# Surface antigen repeat-containing protein (TGGT1_213392), Toxoplasma gondii

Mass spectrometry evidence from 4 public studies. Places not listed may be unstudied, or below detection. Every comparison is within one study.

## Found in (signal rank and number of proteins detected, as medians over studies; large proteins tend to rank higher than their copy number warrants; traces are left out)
tachyzoites: rank 790 of 4800 (2 studies, 750 to 840)
cultured cells: rank 1000 of 2600 (1 study)

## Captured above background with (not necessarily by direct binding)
streptavidin pull-downs of biotinylated proteins from Toxoplasma gondii RH tachyzoites | TgTEP-TurboID vs wild type, 30 min biotin | 14× (n=3)